# Oryza sativa 60S ribosomal protein L13a-2, putative, expressed (LOC_Os03g54890)

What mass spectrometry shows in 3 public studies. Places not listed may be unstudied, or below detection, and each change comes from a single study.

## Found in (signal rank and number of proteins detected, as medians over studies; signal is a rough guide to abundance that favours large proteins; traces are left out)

shoot (Oryza sativa with Rhizoctonia solani); rank 230 of 4300 (1 study)
shoot; rank 270 of 4300 (1 study)
leaf (Oryza sativa with Magnaporthe oryzae); rank 320 of 2300 (1 study)
anther; rank 910 of 1700 (1 study)

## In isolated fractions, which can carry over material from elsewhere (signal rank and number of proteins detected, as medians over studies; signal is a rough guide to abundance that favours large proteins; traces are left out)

shoot, extracellular vesicles; rank 110 of 3900 (1 study)
shoot, extracellular vesicles (Oryza sativa with Rhizoctonia solani); rank 140 of 3300 (1 study)